== P0603C10.39-1 (Fructose/tagatose bisphosphate aldolase), Oryza sativa ==

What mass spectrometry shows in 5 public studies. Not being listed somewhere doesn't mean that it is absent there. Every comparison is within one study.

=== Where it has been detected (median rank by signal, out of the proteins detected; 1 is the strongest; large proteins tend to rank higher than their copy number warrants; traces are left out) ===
cultured cells | rank 120 of 1900 (1 study)
seed | rank 1200 of 6000 (1 study)
seedling | rank 1000 of 4200 (1 study)
leaf | rank 2200 of 7800 (3 studies, 1800 to 3900)

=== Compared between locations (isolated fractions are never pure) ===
Oryza sativa; seed vs leaf: 1.7x higher (n=3)